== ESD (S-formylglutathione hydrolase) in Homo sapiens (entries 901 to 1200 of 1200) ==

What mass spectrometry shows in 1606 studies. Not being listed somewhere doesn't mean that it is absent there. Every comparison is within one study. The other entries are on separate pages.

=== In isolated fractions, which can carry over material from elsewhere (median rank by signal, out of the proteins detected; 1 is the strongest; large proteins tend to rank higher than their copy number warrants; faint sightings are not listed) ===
HEK293 cells, cytosol — rank 160 of 3500 (1 study)
Caco-2 cells, culture medium — rank 120 of 2000 (1 study)
blood, depleted of abundant proteins — rank 110 of 710 (1 study)
HEK293F cells, cytosol — rank 220 of 2900 (1 study)
MIHA cells, extracellular vesicles — rank 180 of 1800 (1 study)
spinal cord, synaptoneurosomes — rank 330 of 5500 (1 study)
HCT116 cells, cytoplasm — rank 240 of 3000 (2 studies, 220 to 260)
LS1034 cells, culture medium — rank 340 of 5700 (1 study)
liver, S9 fraction — rank 140 of 850 (1 study)
MHCCLM3 cells, extracellular vesicles — rank 180 of 1500 (1 study)
Jurkat cells, extracellular vesicles — rank 310 of 4100 (2 studies, 210 to 410)
THP-1 cells, culture medium — rank 220 of 2000 (1 study)
liver, RIPA-soluble fraction — rank 240 of 2200 (1 study)
liver, mitochondria — rank 110 of 520 (1 study)
HepaRG cells, culture medium — rank 130 of 640 (1 study)
frontal cortex, aggregate-depleted supernatant — rank 200 of 1500 (1 study)
pancreatic ductal adenocarcinoma cells, secretome — rank 280 of 3100 (1 study)
iPSC-derived astrocytes, extracellular vesicles — rank 310 of 3600 (1 study)
HEK293F cells, cytoplasm — rank 390 of 5700 (1 study)
brain, total lysate — rank 170 of 1100 (1 study)
Brodmann area 39 cortex, sarkosyl-insoluble fraction — rank 180 of 1200 (1 study)
apoptotic bodies, extracellular vesicles — rank 250 of 2200 (1 study)
Expi293F cells, extracellular vesicles — rank 290 of 2900 (1 study)
HEK293 cells, soluble fraction — rank 360 of 4300 (1 study)
fetal cortex cerebroids, cellular CHAPS-soluble fraction — rank 300 of 2700 (1 study)
MHCC97L cells, culture medium — rank 190 of 1100 (1 study)
foreskin fibroblasts, cytoplasm — rank 440 of 5900 (1 study)
angular gyrus, Sarkosyl-soluble fraction — rank 370 of 4000 (1 study)
lung, soluble fraction — rank 280 of 2300 (1 study)
HepG2 cells, culture medium — rank 200 of 1100 (1 study)
engineered vascular tissue, soluble extract — rank 540 of 8100 (1 study)
brain, sarkosyl-insoluble fraction — rank 300 of 2500 (1 study)
MOLM-13 cells, mitochondria — rank 280 of 2100 (1 study)
PLB-985 cells, extracellular vesicles — rank 240 of 1500 (1 study)
iPSC-derived astrocytes, extracellular vesicles (Homo sapiens with JC polyomavirus) — rank 370 of 3600 (1 study)
PLB-985 cells, extracellular vesicles (Homo sapiens with Aspergillus fumigatus) — rank 250 of 1500 (1 study)
aorta, anion exchange late peak — rank 220 of 1200 (1 study)
engineered vascular tissue, ECM-enriched extract (guanidine) — rank 580 of 7800 (1 study)
fibroblasts, culture medium — rank 280 of 1700 (1 study)
iPSC-derived cortical neurons, insoluble fraction — rank 380 of 3200 (1 study)
aorta, heparin cation exchange peak — rank 290 of 1900 (1 study)
HUVEC, culture medium — rank 380 of 3100 (1 study)
aorta, whole extract — rank 240 of 1200 (1 study)
pancreatic cancer cell lines, cell surface — rank 410 of 3600 (1 study)
blood serum, depleted of abundant proteins — rank 250 of 1200 (1 study)
prefrontal cortex, large extracellular vesicles — rank 180 of 620 (1 study)
LNCaP cells, extracellular vesicles — rank 450 of 3800 (1 study)
MHCC97L cells, extracellular vesicles — rank 280 of 1500 (1 study)
primary hepatocytes, culture medium — rank 220 of 870 (1 study)
HCT116 cells, culture medium — rank 360 of 2400 (2 studies)
bronchoalveolar lavage fluid, depleted of abundant proteins — rank 260 of 1200 (2 studies, 110 to 400)
virions (Human betaherpesvirus 5 with Homo sapiens) — rank 390 of 2800 (1 study)
angular gyrus, sarkosyl-insoluble fraction — rank 650 of 7500 (1 study)
SW480 cells, culture medium — rank 460 of 3700 (2 studies, 410 to 520)
HD-MB03 cells, nucleus — rank 370 of 2200 (1 study)
HEK293 cells, culture medium — rank 360 of 1900 (2 studies, 320 to 400)
LoVo cells, culture medium — rank 380 of 2100 (1 study)
aorta, anion exchange early peak — rank 290 of 1200 (1 study)
primary NK cells, extracellular vesicles — rank 360 of 1700 (1 study)
MIA PaCa-2 cells, soluble fraction — rank 380 of 2000 (1 study)
Huh7 cells, polysomes (Homo sapiens with Poliovirus) — rank 270 of 990 (1 study)
frontal cortex, high-speed pellet — rank 290 of 1100 (1 study)
MDA-MB-231 cells, cytosol — rank 570 of 4200 (1 study)
skin, cellular extract — rank 340 of 1500 (1 study)
PC-3 cells, extracellular vesicles — rank 530 of 3600 (1 study)
white matter, extracellular vesicles — rank 520 of 3500 (1 study)
Huh7 cells, polysomes — rank 280 of 990 (1 study)
OMM2.5 cells, extracellular vesicles — rank 360 of 1600 (1 study)
COLO 205 cells, culture medium — rank 420 of 2200 (1 study)
LAPC-4 cells, extracellular vesicles — rank 680 of 5600 (1 study)
MEG-01 cells, secretome — rank 440 of 2300 (1 study)
iPSC-derived motor neurons, synaptosomes — rank 520 of 3300 (1 study)
glioblastoma cells, culture medium — rank 430 of 2300 (2 studies, 270 to 590)
U2OS cells, nucleus — rank 520 of 3100 (1 study)
kidney organoids, cellular fraction — rank 610 of 4100 (1 study)
brain microvascular endothelial cells, extracellular vesicles — rank 460 of 2200 (2 studies, 380 to 540)
MCF-7 cells, extracellular vesicles — rank 470 of 2300 (2 studies, 330 to 610)
HCT116 cells, extracellular vesicles — rank 430 of 1800 (1 study)
vascular smooth muscle cells, extracellular vesicles — rank 630 of 3900 (1 study)
SW480 cells, extracellular vesicles — rank 470 of 2000 (1 study)
iPSC-derived astrocytes, culture medium — rank 590 of 3100 (1 study)
MDA-MB-231 cells, culture medium — rank 570 of 2800 (2 studies, 550 to 590)
platelets, secretome — rank 470 of 1900 (1 study)
neutrophils, cytosol — rank 430 of 1500 (1 study)
colorectal cancer organoids, culture medium — rank 670 of 3700 (1 study)
HEK293 cells, nucleoplasm — rank 670 of 3700 (2 studies, 540 to 810)
HNSCC cell lines, culture medium — rank 610 of 3000 (1 study)
MDS-L cells, nucleus — rank 560 of 2400 (1 study)
PANC-1 cells, extracellular vesicles — rank 570 of 2500 (1 study)
RKO cells, culture medium — rank 540 of 2200 (1 study)
BLaER1 cells, chromatin — rank 800 of 4800 (1 study)
HEK293T cells, microsomes — rank 920 of 6400 (1 study)
brain microvascular endothelial cells, culture medium — rank 480 of 1700 (1 study)
LoVo cells, extracellular vesicles — rank 520 of 2000 (1 study)
COLO 205 cells, extracellular vesicles — rank 540 of 2100 (1 study)
MCF10A cells, extracellular vesicles — rank 550 of 2100 (1 study)
trophectoderm stem cells, extracellular vesicles — rank 580 of 2300 (1 study)
SUIT-2 cells, culture medium — rank 540 of 1900 (1 study)
amniotic fluid, extracellular vesicles — rank 800 of 4100 (2 studies, 730 to 880)
urine, extracellular vesicles — rank 650 of 2700 (3 studies, 270 to 710)
HT-29 cells, culture medium — rank 590 of 2200 (1 study)
HCT116 cells, membranes — rank 790 of 3800 (1 study)
WI-26 fibroblasts, culture medium — rank 570 of 2000 (1 study)
KE-37 cells, centrosomes — rank 700 of 3000 (1 study)
fetal cortex cerebroids, soluble ECM fraction — rank 690 of 2800 (1 study)
ascites, extracellular vesicles — rank 710 of 2900 (1 study)
appendix, lysosome-enriched fraction — rank 610 of 2100 (1 study)
16HBE14o- cells, microvesicles — rank 820 of 3800 (1 study)
blood plasma, depleted of abundant proteins — rank 620 of 2200 (3 studies, 550 to 730)
hippocampus, lysis buffer extract — rank 880 of 4300 (1 study)
BEAS-2B cells, cytoplasm — rank 830 of 3800 (1 study)
fibroblasts, mitochondria-enriched membranes — rank 750 of 3100 (1 study)
frontal cortex, sarkosyl-insoluble fraction — rank 630 of 2100 (1 study)
fetal cortex cerebroids, insoluble extracellular matrix fraction — rank 700 of 2500 (1 study)
umbilical vein endothelial cells, mitochondria (Homo sapiens with Acinetobacter baumannii) — rank 730 of 2600 (1 study)
HEK293T cells, extracellular vesicles — rank 930 of 4200 (1 study)
bronchial epithelial cells, mucus — rank 910 of 4000 (1 study)
virions (Zaire ebolavirus with Homo sapiens) — rank 850 of 3300 (1 study)
nasal epithelial cells, mucus — rank 940 of 4000 (1 study)
HCT116 cells, nucleus — rank 900 of 3500 (1 study)
K562 cells, NP-40-soluble fraction — rank 1200 of 5400 (1 study)
cerebral cortex, synaptoneurosomes — rank 1200 of 5400 (1 study)
U2OS cells, mitochondria-enriched membranes — rank 1000 of 3900 (1 study)
brain white matter, myelin — rank 1100 of 4600 (1 study)
K562 cells, lysosomal insoluble fraction — rank 980 of 3600 (1 study)
SU-DHL-5 cells, chromatin — rank 980 of 3400 (1 study)
NGP cells, plasma membrane — rank 1300 of 5500 (1 study)
liver, low-speed pellet — rank 1100 of 3600 (1 study)
NBL-S cells, plasma membrane — rank 1200 of 4800 (1 study)
A549 cells, late endosomes (Homo sapiens with Influenza A virus) — rank 1500 of 7200 (1 study)
neuroblastoma xenograft, plasma membrane — rank 1200 of 4300 (1 study)
16HBE14o- cells, microvesicles (Homo sapiens with Mycobacteroides abscessus) — rank 1300 of 4500 (1 study)
A549 cells, early endosomes (Homo sapiens with Influenza A virus) — rank 1700 of 7400 (1 study)
naive pluripotent stem cells, chromatin — rank 1600 of 5600 (1 study)

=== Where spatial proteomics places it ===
cytosol — U2OS cells, NCI-H2009 cells, Flp-In 293 cells, HFFF2 cells, HEK293 cells, SGBS adipocytes, SGBS preadipocytes, THP-1 cells, CFBE41o- cells, A549 cells
cytoplasm — MRC-5 cells, fibroblasts, HCT116 cells

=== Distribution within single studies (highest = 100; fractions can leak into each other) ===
haematopoietic and lymphoid cancer cell lines 100, kidney cancer cell lines 62, soft tissue cancer cell lines 59, skin cancer cell lines 53, down to biliary tract cancer cell lines 28
LCC2 cells 100, BT-549 cells 49, MCF7 cells 49, HCC1187 cells 44, down to HCC1954 cells 28
MDA-MB-453 cells 100, BT-549 cells 85, HCC1599 cells 75, SUM185PE cells 71, down to MDA-MB-468 cells 42
neural progenitor cells 100, cortical neurons 76, induced pluripotent stem cells 38
hepatocytes 100, liver sinusoidal endothelial cells 30, Kupffer cells 26, hepatic stellate cells 18
foreskin fibroblasts 100, embryoid bodies 65, induced pluripotent stem cells 52
HT-29 cells 100, RKO cells 63, induced pluripotent stem cells 40
ACHN cells 100, Caki-2 cells 89, Caki-1 cells 88, A-498 cells 47, down to ECRF24 cells 43
T47D cells 100, MCF7 cells 78, HCC1937 cells 51, MDA-MB-415 cells 42, down to BT-20 cells 1
subcutis 100, dermis 59, epidermis 40, stratum corneum 39
HL-60 cells 100, PLB-985 cells 79, ME-1 cells 71, U-937 cells 67, down to OCI-AML3 cells 13
A375 cells 100, SH-4 cells 81, SK-MEL-1 cells 75, RPMI-7951 cells 70, down to SK-MEL-3 cells 49
TT cells 100, COR-L24 cells 49, KYSE-270 cells 33, SU.86.86 cells 28
foreskin fibroblasts 100, embryonic stem cells 54, 2102Ep cells 28
HFE cells 100, NUGC cells 97, MKN cells 41
Jurkat cells 100, HEK293T cells 71, SK-N-AS cells 45, CAL-33 cells 37
HLE cells 100, HLF cells 79, SNU-182 cells 64, HepG2 cells 56, down to Hep3B cells 25
SK-MEL-147 cells 100, Jurkat cells 93, K562 cells 86, MCF7 cells 55, down to NCI-H1975 cells 18
H929 cells extracellular vesicles 100, U266 cells extracellular vesicles 5
AsPC-1 cells 100, HPAC cells 90, PANC-1 cells 72, MIA PaCa-2 cells 54, down to SW1990 cells 35
HLE cells 100, HLF cells 78, SNU-182 cells 64, HepG2 cells 56, down to PH5CM-LTb1 cells 25
NCI-H1437 cells culture medium 100, NCI-H23 cells culture medium 75, NCI-H1975 cells culture medium 48
pancreatic stellate cells 100, PANC-1 and stellate cell co-culture 42, PANC-1 cells 40
SK-OV-3 cells 100, JHOC-5 cells 69, ES-2 cells 60, IGROV1 cells 57, down to NIH:OVCAR-3 cells 25
fractions of neural stem cells: cytosol 100, whole 91, nucleus 29
NOMO-1 cells 100, MOLM-16 cells 54, K562 cells 46
fractions of HEK293T cells: whole 100, microsomes 79, REEP5-positive ER membrane vesicles 46

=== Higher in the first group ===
PeS-9 (4 µM, 48 h) vs DMSO vehicle — human 22Rv1 prostate cancer cells — 1.8-fold (n=3)
actinomycin D + nutlin-3a vs untreated — human A549 lung carcinoma cells (lysate) — 2.1-fold (n=3)
activated platelet-rich plasma vs platelet-poor plasma — blood plasma fractions of elderly patients after depletion of abundant proteins — 7.2-fold (n=32)
SARS-CoV-2 infection (24 h) vs mock — human Calu-3 cells — 1.9-fold (n=3)
day 43 vs day 0 of differentiation — human cerebral organoids derived from stem cells — 1.6-fold (n=4)
day 70 vs day 0 of differentiation — human cerebral organoids derived from stem cells — 1.8-fold (n=4)
day 120 vs day 0 of differentiation — human cerebral organoids derived from stem cells — 1.9-fold (n=4)
0.1% blood spike-in vs no blood — cerebrospinal fluid from human donors — 6.5-fold (n=4)
1% blood spike-in vs no blood — cerebrospinal fluid from human donors — 12-fold (n=4)
subarachnoid hemorrhage vs control — cerebrospinal fluid from human patients — 1.9-fold (n=4)
cortical organoids (IDMA medium) vs undifferentiated iPSCs — 10-week cortical organoids differentiated from human induced pluripotent stem cells vs human induced pluripotent stem cells (UCLiOO017-A-1 line) — 3.2-fold (n=3)
cortical organoids (BrainPhys medium) vs undifferentiated iPSCs — 10-week cortical organoids differentiated from human induced pluripotent stem cells vs human induced pluripotent stem cells (UCLiOO017-A-1 line) — 2.8-fold (n=3)
Barrett's esophagus vs normal esophagus — esophageal biopsies from humans — 1.9-fold (n=5)
gefitinib-resistant HCC827/GR vs parental HCC827 — human HCC827 lung adenocarcinoma cells — 2.2-fold (n=3)
MG132 vs DMSO in cysteine-free medium — human HEK293T cells — 1.8-fold (n=4)
HNF4A DNA-binding domain deletion vs wild type, at day 16 — immature hepatocytes (day 16 of differentiation) derived from human embryonic stem cells — 1.8-fold (n=4)
25 µM mitragynine (24 h) vs DMSO vehicle — human HT-29 colorectal adenocarcinoma cells — 1.6-fold (n=5)
poliovirus (3 h) vs mock — polysomes isolated from human Huh7 cells — 1.5-fold (n=3)
poliovirus (4 h) vs mock — polysomes isolated from human Huh7 cells — 1.9-fold (n=3)
day 1 vs day 0 of neuronal differentiation — H9 human embryonic stem cells differentiating into induced neurons by NGN2 induction — 1.5-fold (n=2)
day 2 vs day 0 of neuronal differentiation — H9 human embryonic stem cells differentiating into induced neurons by NGN2 induction — 1.7-fold (n=2)
day 4 vs day 0 of neuronal differentiation — H9 human embryonic stem cells differentiating into induced neurons by NGN2 induction — 2.2-fold (n=2)
day 6 vs day 0 of neuronal differentiation — H9 human embryonic stem cells differentiating into induced neurons by NGN2 induction — 2.5-fold (n=2); this study has 3 more such comparisons
9 days of differentiation vs undifferentiated iPSCs — human iPSC-derived NGN2-induced glial-free excitatory neurons (igNeurons) differentiated from iPSCs — 2.4-fold (n=3)
day 40 neurons vs undifferentiated iPSCs — human iPSC-derived NGN2-induced glial-free excitatory neurons (igNeurons) differentiated from iPSCs — 2.2-fold (n=3)
day 7 of neuronal induction vs undifferentiated iPSCs — human iPSC-derived cells carrying doxycycline-inducible NGN2, cultured feeder-free — 2.7-fold (n=3)
day 14 of neuronal induction vs undifferentiated iPSCs — human iPSC-derived cells carrying doxycycline-inducible NGN2, cultured feeder-free — 2.1-fold (n=3)
day 60 vs day 5 of maturation, wild type — human iPSC-derived cardiomyocytes — 2.7-fold (n=3)
day 60 vs day 5 of maturation, cTnC D65A mutant — human iPSC-derived cardiomyocytes — 1.9-fold (n=3)
iPSC-derived endothelial cells (day 21) vs undifferentiated iPSCs — human iPSC-derived endothelial cells vs human induced pluripotent stem cells — 2.1-fold (n=3)
day 17 of differentiation vs day 0 — human induced pluripotent stem cells differentiated into keratinocytes in culture — 1.5-fold (n=5)
day 7 of neuronal differentiation vs undifferentiated iPSCs — human KOLF2.1J iPSCs differentiated into neurons in culture — 1.9-fold (n=5)
day 21 of neuronal differentiation vs undifferentiated iPSCs — human KOLF2.1J iPSCs differentiated into neurons in culture — 1.8-fold (n=5)
day 28 of neuronal differentiation vs undifferentiated iPSCs — human KOLF2.1J iPSCs differentiated into neurons in culture — 3-fold (n=5)
day 3 vs day 0 of doxycycline-induced NGN3 differentiation — human NGN3-inducible iPSC-derived neurons (NGN3m line) differentiated in culture — 1.8-fold (n=3)
ATP6V1E1 knockdown vs non-targeting control — lysosomes isolated by Lyso-IP from human K562 CRISPRi cells (total lysosomal extract) — 2.1-fold (n=3)
day 34 vs day 22 of differentiation — kidney organoids differentiated from human induced pluripotent stem cells — 1.5-fold (n=3)
hepatocellular carcinoma vs intrahepatic cholangiocarcinoma on normal liver — fresh-frozen tumour tissue from patients with liver or bile duct cancers — 2.1-fold (n=6)
100 nM crenolanib vs DMSO control — extracellular vesicles secreted by human MOLM-14 acute myeloid leukemia cells — 1.4-fold (n=3)
DNMT3L knockout vs wild type — chromatin-enriched fraction of human H9 naive pluripotent stem cells — 1.6-fold (n=3)
neural progenitor cells vs pluripotent stem cells — neural progenitor cells differentiated from human induced pluripotent stem cells vs human induced pluripotent stem cells — 2.4-fold (n=6)
day 21 neural stem cells vs day 0 iPSCs — 3D neural stem cell spheroids derived from human SBAD2 iPSCs by neural induction vs human SBAD2 induced pluripotent stem cells — 2.7-fold (n=5)
radioresistant OE33R vs parental radiosensitive OE33P — human OE33 oesophageal adenocarcinoma cells — 1.6-fold (n=4)
day 59 duct-like organoids vs day 13 pancreatic progenitors — pancreatic cells differentiated in vitro from human embryonic stem cell line HUES8 — 1.3-fold (n=3)
erythrocytes vs circulating reticulocytes — human erythrocytes isolated from peripheral blood vs human circulating reticulocytes isolated from peripheral blood — 1.8-fold (n=4)
8 days vs 0 min of differentiation — human pluripotent stem cells differentiating into cerebral organoids — 1.4-fold (n=4)
semantic dementia vs non-demented controls — laser-microdissected grey matter of temporal cortex from human post-mortem brain — 1.9-fold (n=22)
early-onset Alzheimer's disease vs age-matched cognitively unimpaired younger controls — post-mortem middle temporal lobe grey matter from human donors — 2.9-fold (n=11)
late-onset Alzheimer's disease vs age-matched cognitively unimpaired older controls — post-mortem middle temporal lobe grey matter from human donors — 1.6-fold (n=31)
reconditioning with whole blood vs decellularized — tissue-engineered human veins — 4.4-fold (n=15)
MS chronic inactive lesion vs control white matter — laser-microdissected formalin-fixed post-mortem human brain tissue — 2.4-fold (n=3)
MS chronic inactive lesion vs MS periplaque white matter — laser-microdissected formalin-fixed post-mortem human brain tissue — 2.4-fold (n=3)

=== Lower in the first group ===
Crohn's disease affected area vs non-affected area — ascending colon biopsies from pediatric patients — 1.7-fold (n=32)
EBV infection (2 days) vs uninfected — primary B cells isolated from human peripheral blood and cultured — 1.3-fold (n=3)
EBV infection (7 days) vs uninfected — primary B cells isolated from human peripheral blood and cultured — 1.3-fold (n=3)
EBV infection (28 days) vs uninfected — primary B cells isolated from human peripheral blood and cultured — 1.4-fold (n=3)
complicated lesion vs atheromatous plaque — human carotid artery tissue — quantified only in Atheroma (n=5)
MG132 (from 2 h after infection) vs no MG132, in vaccinia virus infection at 12 h — human HFFF-TERT fibroblasts — 1.5-fold (n=3)
MERS-CoV infection (24 h) vs mock — human Huh7 hepatoma cells — 1.3-fold (n=3)
aneurysm tissue without thrombus vs control aorta — infrarenal abdominal aorta tissue from human adults — 2.9-fold (n=5)
day 7 of differentiation vs day 0 iPSCs — human Ff-I01 iPSCs differentiated into hepatocyte-like cells in 2D culture — 2-fold (n=3)
day 9 of differentiation vs day 0 iPSCs — human Ff-I01 iPSCs differentiated into hepatocyte-like cells in 2D culture — 2-fold (n=3)
day 11 of differentiation vs day 0 iPSCs — human Ff-I01 iPSCs differentiated into hepatocyte-like cells in 2D culture — 2.8-fold (n=3)
day 13 of differentiation vs day 0 iPSCs — human Ff-I01 iPSCs differentiated into hepatocyte-like cells in 2D culture — 3-fold (n=3); this study has 2 more such comparisons
chronic BRAF-inhibitor resistant vs parental, both DMSO-treated — human K029A melanoma cells — 1.3-fold (n=3)
differentiation day 3 (72 h) vs proliferating myoblasts (day -1) — immortalized human KM155C25 skeletal muscle satellite cells — 1.7-fold (n=3)
differentiation day 4 (96 h) vs proliferating myoblasts (day -1) — immortalized human KM155C25 skeletal muscle satellite cells — 1.7-fold (n=3)
hepatocellular carcinoma tumor vs adjacent non-tumor tissue — liver tissue from patients with hepatocellular carcinoma — 2.3-fold (n=124)
hepatocellular carcinoma tumor vs matched adjacent non-tumor tissue — liver tissue of hepatocellular carcinoma patients — 2-fold (n=8)
lymphocyte-rich hepatocellular carcinoma vs adjacent normal tissue — formalin-fixed paraffin-embedded liver tissue from patients with hepatocellular carcinoma — 2.1-fold (n=13)
hepatocellular carcinoma tumor vs adjacent non-tumorous liver — immune cell-depleted cell pellets (tumor, hepatocyte and stromal cells) from liver tissue of patients with hepatocellular carcinoma — 1.7-fold (n=29)
MDA-MB-231 triple-negative breast cancer cells vs non-tumorigenic MCF-10A cells — human MDA-MB-231 breast cancer cells vs human MCF-10A breast epithelial cells — 1.7-fold (n=9)
formalin-fixed paraffin-embedded vs fresh frozen preservation — WHO grade I meningioma tumour tissue from patients — 1.7-fold (n=8)
500 nM brequinar (7 days) vs DMSO — human PaTu-8902 pancreatic cancer cells — 1.3-fold (n=3)
10 µM TBBPS vs DMSO (8 days) — in vitro differentiated human SGBS adipocytes — 1.5-fold (n=4)
retinoic acid in 10% FBS for 6 days vs undifferentiated — human SH-SY5Y neuroblastoma cells — 1.6-fold (n=3)
2 days after wounding vs 1 day after wounding — full-thickness skin biopsies from leg wounds of healthy older adults — 1.3-fold (n=14)
7 days after wounding vs 1 day after wounding — full-thickness skin biopsies from leg wounds of healthy older adults — 1.3-fold (n=14)
MZ1-resistant vs parental — human SUM159 breast cancer cells — 2.7-fold (n=4)
oxaliplatin vs untreated, both with scramble siRNA — human SW620 colorectal cancer cells — 2.7-fold (n=3)
squamous cell carcinoma vs basal cell carcinoma — tumour interstitial fluid from human skin tumour biopsies — 2.1-fold (n=7)
temozolomide for 6 days vs untreated — human U251 glioblastoma cells under continuous temozolomide treatment — 1.6-fold (n=5)

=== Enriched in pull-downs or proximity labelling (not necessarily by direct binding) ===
FLAG-AK2 pull-down vs empty vector pull-down, both SDA crosslinked in cells — anti-FLAG pull-downs from human 293 cells transfected with FLAG-AK2 vs anti-FLAG pull-downs from human 293 cells transfected with empty vector — 2.2-fold (n=3)
anti-PP4C vs IgG, control shRNA — immunoprecipitates from human 59M ovarian cancer cells — quantified only in ctrl PP4C IP (n=3)
3xFLAG-AMBRA1 pull-down vs 3xFLAG alone, both with pevonedistat — anti-FLAG pull-downs from human BT-12 atypical teratoid rhabdoid tumor cells — 4-fold (n=5)
nanoparticle set A enrichment vs no nanoparticles — human cerebrospinal fluid peptides in the flow-through of mixed-mode anion exchange glycopeptide enrichment — 13-fold (n=2)
nanoparticle set B enrichment vs no nanoparticles — human cerebrospinal fluid peptides in the flow-through of mixed-mode anion exchange glycopeptide enrichment — 9.8-fold (n=2)
Ub-ADPr probe pull-down vs Ub75 control probe, without H2O2 — streptavidin pull-downs of biotinylated ubiquitin probes from human cell lysate — quantified only in Ub-ADPr no H2O2 (n=3)
HA-CCDC127 pull-down vs mock, both in FAM136A knockout cells — anti-HA immunoprecipitates from human HEK293 Flp-In T-REx FAM136A knockout cells grown on glucose — quantified only in HA-CCDC127 (n=4)
anti-CCT3 IP vs mock IgG IP, nuclear fraction — pull-downs from the nuclear fraction of DSP-crosslinked human HEK293-F cells — quantified only in nucleus CCT3 (n=4)
WEL028 (1 µM, 48 h) probe pull-down vs DMSO vehicle, FES S700C knock-in — WEL028 probe streptavidin pull-downs from human HL-60 cells differentiated towards macrophages with PMA (16 nM, 48 h) — quantified only in S700C WEL028 (n=3)
probe-labelled vs no-probe control, in normal tumor-adjacent tissue — normal tumor-adjacent lung tissue of non-small cell lung cancer patients — 3.7-fold (n=10)
probe-labelled vs no-probe control, in tumor tissue — lung tumor tissue of non-small cell lung cancer patients — 3.6-fold (n=10)
TLR7 probe vs IgG control — streptavidin pull-downs of cell-surface proximity-labelled human MEL562 melanoma cells — 38-fold (n=3)

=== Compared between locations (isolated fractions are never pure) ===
embryonal carcinoma cells vs foreskin fibroblasts — Homo sapiens — 3.1-fold lower (n=3)
density fraction 4 (endo-lysosomal-enriched EVs) vs fraction 1 (plasma membrane-enriched EVs) — extracellular vesicles isolated by density gradient from postmortem brain tissue of individuals with Alzheimer's disease — 2-fold lower (n=8)
density fraction 7 (mitochondria-enriched EVs) vs fraction 4 (endo-lysosomal-enriched EVs) — extracellular vesicles isolated by density gradient from postmortem brain tissue of individuals with Alzheimer's disease — 2.1-fold lower (n=8)
density fraction 8 vs fraction 1 — extracellular vesicles isolated by density gradient from postmortem brain tissue of individuals with Alzheimer's disease — 6.1-fold lower (n=5)
P1 subpopulation vs unfractionated bulk sEVs — Homo sapiens cardiac progenitor cells extracellular vesicles — 1.7-fold higher (n=4)
nucleus vs cytosol, resting cells — Homo sapiens CD4+ T cells — 5.3-fold lower (n=3)
membrane/organelle fraction vs cytosol, resting cells — Homo sapiens CD4+ T cells — 3.9-fold lower (n=3)
isolated cerebral vessels vs bulk cortical tissue — cortical brain tissue of healthy adult humans — 5.4-fold lower (n=4)
nucleus vs cytoplasm in mock-infected cells — Homo sapiens cultured cells — 29-fold lower (n=4)
supermeres vs extracellular vesicle pellet, 3D culture — conditioned medium of human DiFi colorectal cancer cells — 5.5-fold lower (n=3)
embryonic stem cells vs foreskin fibroblasts — Homo sapiens — 1.8-fold lower (n=3)
fibroblastic foci vs IPF alveoli — laser-capture microdissected formalin-fixed lung tissue from humans — 7.4-fold higher (n=12)
fibroblasts vs iPSCs — Homo sapiens — 1.9-fold higher (n=3)
foreskin fibroblasts vs H9 embryonic stem cells — Homo sapiens — 1.6-fold higher (n=3)
foreskin fibroblasts vs HS980 embryonic stem cells — Homo sapiens — 1.6-fold higher (n=3)
nuclear vs cytoplasmic fraction, mock-infected — Homo sapiens foreskin fibroblasts — 14-fold lower (n=3)
HCT116 vs HCT15 cells, both with BSA vehicle — Homo sapiens — 2.5-fold higher (n=6)
nuclear fraction vs cytoplasmic fraction — Homo sapiens HEK293F cells — 6.7-fold lower (n=4)
microsomes vs cell lysate — human HEK293T cells expressing cleavable epitope-tagged REEP5 — 1.3-fold lower (n=3)
hepatic stellate cells vs hepatocytes — Homo sapiens — 4.4-fold lower (n=3)
HepG2 cells vs PH5CH hepatocytes — Homo sapiens — 1.9-fold higher (n=3)
HLE cells vs PH5CH hepatocytes — Homo sapiens — 3.3-fold higher (n=3)
HT-29 cells vs iPSCs — Homo sapiens — 2.5-fold higher (n=3)
hiPS cells vs HEK293 cells, both carrying inducible KRAB-dCas9 — Homo sapiens — 1.5-fold lower (n=3)
neurites vs somata, wild-type ZNF804A — Homo sapiens iPSC-derived cortical neurons — 2-fold higher (n=5)
KURAMOCHI vs NIHOVCAR3 cells — Homo sapiens — 1.6-fold higher (n=6)
liver sinusoidal endothelial cells vs hepatocytes — Homo sapiens — 3.1-fold lower (n=3)
nucleus vs whole cell input — human neural stem cells — 3.2-fold lower (n=4)
nucleus vs cytosol — human neural stem cells — 3.5-fold lower (n=4)
stroma vs tumor epithelium — Homo sapiens — 1.8-fold higher (n=15)
PC3 vs 22RV1 cells, both vehicle controls in full medium — Homo sapiens — 1.8-fold lower (n=2)
red blood cells vs dermal interstitial fluid — Homo sapiens — 5.1-fold higher (n=5)
RKO cells vs iPSCs — Homo sapiens — 1.6-fold higher (n=3)
SCC-25 cells vs HSC-6 cells — Homo sapiens — 1.5-fold higher (n=3)
extracellular vesicles vs whole cell lysate — Homo sapiens trophectoderm stem cells — 2.1-fold higher (n=6)
white matter vs cortex in control brain — laser-microdissected formalin-fixed post-mortem human brain tissue — 1.9-fold higher (n=3)

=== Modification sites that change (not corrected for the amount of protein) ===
K185 acetylation (P10768): HDAC3 knockout with catalytically inactive HDAC3 vs wild type — human HAP1 cells — 1.6-fold lower (n=3)
K200 acetylation (P10768): HDAC3 knockout with catalytically inactive HDAC3 vs wild type — human HAP1 cells — 1.4-fold lower (n=3)
K246 acetylation (P10768): HDAC3 knockout with catalytically inactive HDAC3 vs wild type — human HAP1 cells — 1.6-fold lower (n=3)
K247 acetylation (P10768): HDAC3 knockout with catalytically inactive HDAC3 vs wild type — human HAP1 cells — 1.6-fold lower (n=3)
K278 acetylation (P10768): HDAC3 knockout with catalytically inactive HDAC3 vs wild type — human HAP1 cells — 1.4-fold lower (n=3)
S214 phosphorylation (P10768): 10% serum (10 min) vs untreated — human MIA PaCa-2 cells — 8.3-fold higher (n=4)
Y202 phosphotyrosine (P10768): ETC-159 (56 h) vs vehicle — orthotopic xenograft tumours of human HPAF-II pancreatic cancer cells in NSG mice — 1.9-fold lower (n=5)